Title: Acyl-CoA synthetase (PF3D7_1238800) in Plasmodium falciparum

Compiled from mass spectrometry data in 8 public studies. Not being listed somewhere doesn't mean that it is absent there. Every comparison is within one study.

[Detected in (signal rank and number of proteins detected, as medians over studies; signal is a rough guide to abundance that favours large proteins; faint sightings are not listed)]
- asexual blood stage (Plasmodium falciparum with Homo sapiens): rank 280 of 5900 (1 study)
- cultured cells: rank 380 of 3500 (3 studies, 140 to 480)
- stage V gametocytes: rank 350 of 2300 (1 study)
- gametocytes: rank 630 of 4300 (1 study)
- cultured cells (Plasmodium falciparum with Homo sapiens): rank 860 of 2500 (1 study)

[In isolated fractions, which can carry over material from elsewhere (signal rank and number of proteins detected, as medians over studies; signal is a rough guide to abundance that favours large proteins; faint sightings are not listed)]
- gametocytes, 25-35% sucrose fraction: rank 470 of 1600 (1 study)

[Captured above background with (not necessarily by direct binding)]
- streptavidin pull-downs from schizont-stage Plasmodium falciparum NF54 parasites cultured in human erythrocytes; PfSAMS-GFP-BirA pull-down vs wild-type NF54 control pull-down: 2.1-fold (n=3)